# Ribonuclease BN (rbn), Escherichia coli

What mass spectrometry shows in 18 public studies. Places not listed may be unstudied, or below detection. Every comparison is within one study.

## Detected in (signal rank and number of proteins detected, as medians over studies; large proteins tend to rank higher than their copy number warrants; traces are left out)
- cultured cells (Escherichia coli with Escherichia virus T7) [#1400 of 2700 (1 study)]
- biofilm [#1300 of 2400 (1 study)]
- cultured cells [#1400 of 2300 (14 studies, middle half 1300 to 1500)]

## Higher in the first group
- Escherichia coli K-12 MG1655 cultures; 5x rnpA49 amplification vs rnpA49 parent, both at 40 C: 1.4x (n=2)

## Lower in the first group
- Escherichia coli K-12 cells; editing-deficient IleRS vs wild-type IleRS, both with clpB deletion and norvaline added: 1.6x (n=4)
- Escherichia coli K-12 cells; norvaline added vs no addition, editing-deficient IleRS with clpB deletion: 2x (n=4)